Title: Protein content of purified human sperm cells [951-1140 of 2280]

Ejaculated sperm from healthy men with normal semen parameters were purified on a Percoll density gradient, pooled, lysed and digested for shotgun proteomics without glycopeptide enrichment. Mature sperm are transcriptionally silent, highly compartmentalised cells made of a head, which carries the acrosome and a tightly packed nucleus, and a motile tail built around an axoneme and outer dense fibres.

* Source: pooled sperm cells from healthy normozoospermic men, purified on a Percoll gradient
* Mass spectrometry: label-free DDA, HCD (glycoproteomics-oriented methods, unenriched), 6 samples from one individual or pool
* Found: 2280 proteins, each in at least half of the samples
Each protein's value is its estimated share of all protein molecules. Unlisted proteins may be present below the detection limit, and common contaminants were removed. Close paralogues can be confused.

symbol,protein name,share (ppm)
XPO1,Exportin-1,68
SMS,Spermine synthase,68
PROCA1,Protein interacting with cyclin A1,68
PGRMC2,Membrane-associated progesterone receptor component 2,68
SEC11A,Signal peptidase complex catalytic subunit SEC11,68
H2AL3,Histone H2A-like 3,68
HIP1,Huntingtin-interacting protein 1,68
THTPA,Thiamine-triphosphatase,68
HMOX2,heme oxygenase (biliverdin-producing),68
DARS1,"Aspartate--tRNA ligase, cytoplasmic",68
ACAD8,"Isobutyryl-CoA dehydrogenase, mitochondrial",68
MPV17,Mitochondrial inner membrane protein Mpv17,68
NDUFB8,"NADH dehydrogenase [ubiquinone] 1 beta subcomplex subunit 8, mitochondrial",67
DEFB129,Beta-defensin 129,67
CBY2,Protein chibby homolog 2,67
BAG2,BAG family molecular chaperone regulator 2,67
CHCHD3,Coiled-coil-helix-coiled-coil-helix domain containing 3,67
PRSS12,Neurotrypsin,67
CFAP96,Cilia-and flagella-associated protein 96,67
PAFAH1B1,Platelet-activating factor acetylhydrolase IB subunit beta,67
LACTB2,Endoribonuclease LACTB2,66
CFAP107,Cilia- and flagella-associated protein 107,66
TSFM,"Elongation factor Ts, mitochondrial",66
TIMM9,Mitochondrial import inner membrane translocase subunit Tim9,66
TXNRD2,thioredoxin-disulfide reductase (NADPH),66
USP5,Ubiquitin carboxyl-terminal hydrolase 5,66
SPATA20,Spermatogenesis-associated protein 20,65
NDUFV1,"NADH dehydrogenase [ubiquinone] flavoprotein 1, mitochondrial",65
PCBP1,Poly(rC)-binding protein 1,65
RPS4Y1,"Small ribosomal subunit protein eS4, Y isoform 1",65
PPP1R2,Protein phosphatase 1 regulatory inhibitor subunit 2,65
FARSB,Phenylalanine--tRNA ligase beta subunit,65
SPMIP10,Sperm-associated microtubule inner protein 10,65
TP53I3,Quinone oxidoreductase PIG3,65
TOMM5,Translocase of outer mitochondrial membrane 5,65
HIBCH,"3-hydroxyisobutyryl-CoA hydrolase, mitochondrial",65
LONP1,"Lon protease homolog, mitochondrial",65
DDB1,DNA damage-binding protein 1,64
PSMD5,26S proteasome non-ATPase regulatory subunit 5,64
PGAM5,"Serine/threonine-protein phosphatase PGAM5, mitochondrial",64
SMPD4,Sphingomyelin phosphodiesterase 4,64
RPN2,Dolichyl-diphosphooligosaccharide--protein glycosyltransferase subunit 2,64
TLE4,Transducin-like enhancer protein 4,64
PPP3CC,Serine/threonine-protein phosphatase 2B catalytic subunit gamma isoform,63
NDUFS4,"NADH dehydrogenase [ubiquinone] iron-sulfur protein 4, mitochondrial",63
CFAP70,Cilia- and flagella-associated protein 70,63
GFER,FAD-linked sulfhydryl oxidase ALR,63
NTMT1,N-terminal Xaa-Pro-Lys N-methyltransferase 1,63
MMP24OS,Protein MMP24OS,63
CAB39,Calcium-binding protein 39,63
CCDC65,Dynein regulatory complex subunit 2,63
FARSA,Phenylalanine--tRNA ligase alpha subunit,62
RPL8,Large ribosomal subunit protein uL2,62
GNS,N-acetylglucosamine-6-sulfatase,62
NDUFB9,NADH dehydrogenase [ubiquinone] 1 beta subcomplex subunit 9,62
PIP4K2C,Phosphatidylinositol 5-phosphate 4-kinase type-2 gamma,62
TXNL1,Thioredoxin-like protein 1,62
ATP6V1G1,V-type proton ATPase subunit G 1,62
ARPC4,Actin-related protein 2/3 complex subunit 4,61
CENPA,Histone H3-like centromeric protein A,61
SPATA4,Spermatogenesis-associated protein 4,61
TMX4,Thioredoxin-related transmembrane protein 4,61
MARCHF10,RING-type E3 ubiquitin transferase,60
SPATA33,Spermatogenesis-associated protein 33,60
CPTP,Ceramide-1-phosphate transfer protein,60
NUP205,Nuclear pore complex protein Nup205,60
SPMAP1,Sperm microtubule associated protein 1,60
RPL18A,Large ribosomal subunit protein eL20,60
DRC3,Dynein regulatory complex subunit 3,59
ATAD1,Outer mitochondrial transmembrane helix translocase,59
NDC1,Nucleoporin NDC1,58
MIX23,Protein MIX23,58
SPAG16,Sperm-associated antigen 16 protein,58
CFAP251,Cilia- and flagella-associated protein 251,58
CXorf65,Uncharacterized protein CXorf65,58
PPP6C,Serine/threonine-protein phosphatase 6 catalytic subunit,58
STK11,,58
NDUFS6,"NADH dehydrogenase [ubiquinone] iron-sulfur protein 6, mitochondrial",58
AKR1A1,Aldo-keto reductase family 1 member A1,58
HBZ,Hemoglobin subunit zeta,58
RPL3,Large ribosomal subunit protein uL3,58
GLOD4,,57
STYXL1,Serine/threonine/tyrosine-interacting-like protein 1,57
PSMD9,26S proteasome non-ATPase regulatory subunit 9,57
ODAD3,Outer dynein arm-docking complex subunit 3,57
PLBD2,Putative phospholipase B-like 2,57
SH3GL3,Endophilin-A3,57
NDUFB5,"NADH dehydrogenase [ubiquinone] 1 beta subcomplex subunit 5, mitochondrial",56
SEC22B,Vesicle-trafficking protein SEC22b,56
ACSL3,long-chain-fatty-acid--CoA ligase,56
PLA2G2A,Phospholipase A2,56
CARHSP1,Calcium-regulated heat-stable protein 1,56
VPS13A,Intermembrane lipid transfer protein VPS13A,55
DCAF7,DDB1- and CUL4-associated factor 7,55
ATP6V1E2,V-type proton ATPase subunit E 2,55
NDUFS7,"NADH dehydrogenase [ubiquinone] iron-sulfur protein 7, mitochondrial",55
CCDC39,Coiled-coil domain-containing protein 39,55
NUP98,Nuclear pore complex protein Nup98-Nup96,55
LYRM7,Complex III assembly factor LYRM7,55
SPMIP7,Protein SPMIP7,55
AK9,Adenylate kinase 9,55
BLMH,Bleomycin hydrolase,54
IQUB,IQ motif and ubiquitin-like domain-containing protein,54
PRSS21,Serine protease 21,54
SPATA31H1,SPATA31 subfamily H member 1,54
PPIL6,Probable inactive peptidyl-prolyl cis-trans isomerase-like 6,54
RPL32,Ribosomal protein L32,54
RPN1,Dolichyl-diphosphooligosaccharide--protein glycosyltransferase subunit 1,54
RPL28,Large ribosomal subunit protein eL28,54
ARMC6,Armadillo repeat-containing protein 6,54
ANXA1,Annexin A1,53
MTX1,Metaxin-1,53
EIF3E,Eukaryotic translation initiation factor 3 subunit E,53
REXO2,"Oligoribonuclease, mitochondrial",53
SPAG11B,Sperm associated antigen 11B,53
HDHD2,Haloacid dehalogenase-like hydrolase domain-containing protein 2,53
GNPDA2,Glucosamine-6-phosphate deaminase 2,53
AIMP2,Aminoacyl tRNA synthase complex-interacting multifunctional protein 2,53
QDPR,Dihydropteridine reductase,53
PGC,Progastricsin,53
SLC25A6,ADP/ATP translocase 3,53
CNPY3,Protein canopy homolog 3,53
SEC61B,Protein transport protein Sec61 subunit beta,53
RPL9,Large ribosomal subunit protein uL6,53
CIMIP3,Ciliary microtubule inner protein 3,53
RCN2,Reticulocalbin-2,53
PHF7,E3 ubiquitin-protein ligase PHF7,53
GIT1,ARF GTPase-activating protein GIT1,53
SLCO6A1,Solute carrier organic anion transporter family member 6A1,53
PPIF,"Peptidyl-prolyl cis-trans isomerase F, mitochondrial",52
SEPTIN12,Septin-12,52
DUSP21,Dual specificity protein phosphatase 21,52
ATP1A1,Sodium/potassium-transporting ATPase subunit alpha-1,52
TXNDC12,Thioredoxin domain-containing protein 12,51
NAXE,NAD(P)H-hydrate epimerase,51
DTYMK,Thymidylate kinase,51
LSM6,U6 snRNA-associated Sm-like protein LSm6,51
ACAD9,"Complex I assembly factor ACAD9, mitochondrial",51
SSR4,Translocon-associated protein subunit delta,51
MAGEA4,Melanoma-associated antigen 4,51
HSPH1,Heat shock protein 105 kDa,50
NAPA,Alpha-soluble NSF attachment protein,50
DCXR,L-xylulose reductase,50
C11orf54,Ester hydrolase C11orf54,50
CANX,Calnexin,50
LY6K,Lymphocyte antigen 6K,50
NPLOC4,Nuclear protein localization protein 4 homolog,50
PPP1R11,E3 ubiquitin-protein ligase PPP1R11,50
ODAD1,Outer dynein arm docking complex subunit 1,50
UBTD2,Ubiquitin domain-containing protein 2,50
MTX2,Metaxin 2,50
DNAI3,Dynein axonemal intermediate chain 3,49
SAMM50,Sorting and assembly machinery component 50 homolog,49
TBC1D21,TBC1 domain family member 21,48
FAM114A2,Protein FAM114A2,48
C10orf62,Uncharacterized protein C10orf62,48
CBR1,Carbonyl reductase [NADPH] 1,48
INSL6,Insulin-like peptide INSL6,48
FAM81B,Protein FAM81B,48
SLC25A20,Mitochondrial carnitine/acylcarnitine carrier protein,48
ADPRS,ADP-ribosylhydrolase ARH3,48
ATXN3L,Ataxin-3-like protein,48
CFAP90,Cilia- and flagella-associated protein 90,47
NDUFS3,"NADH dehydrogenase [ubiquinone] iron-sulfur protein 3, mitochondrial",47
CFAP91,Cilia- and flagella-associated protein 91,47
NDRG1,Protein NDRG1,47
CDC42,Cell division control protein 42 homolog,47
DNAH1,Dynein axonemal heavy chain 1,47
NDUFA9,"NADH dehydrogenase [ubiquinone] 1 alpha subcomplex subunit 9, mitochondrial",47
C17orf75,Protein Njmu-R1,46
UBE2L5,Ubiquitin-conjugating enzyme E2 L5,46
CSNK1G1,non-specific serine/threonine protein kinase,46
TCTE1,Dynein regulatory complex subunit 5,46
RAB5B,Ras-related protein Rab-5B,45
TTC12,Tetratricopeptide repeat protein 12,45
AMDHD2,N-acetylglucosamine-6-phosphate deacetylase,45
DNAJC9,DnaJ homolog subfamily C member 9,45
ATP6V1B2,"V-type proton ATPase subunit B, brain isoform",45
CFAP68,Cilia and flagella associated protein 68,45
NDUFA12,NADH dehydrogenase [ubiquinone] 1 alpha subcomplex subunit 12,44
STPG1,O(6)-methylguanine-induced apoptosis 2,44
HSFY1,"Heat shock transcription factor, Y-linked",44
ADRM1,Proteasomal ubiquitin receptor ADRM1,44
BRP44L,,44
RPL23,Large ribosomal subunit protein uL14,44
FSD1L,FSD1-like protein,44
FASN,Fatty acid synthase,44
BPGM,Bisphosphoglycerate mutase,44
TXNRD1,,43
TUBA8,Tubulin alpha chain,43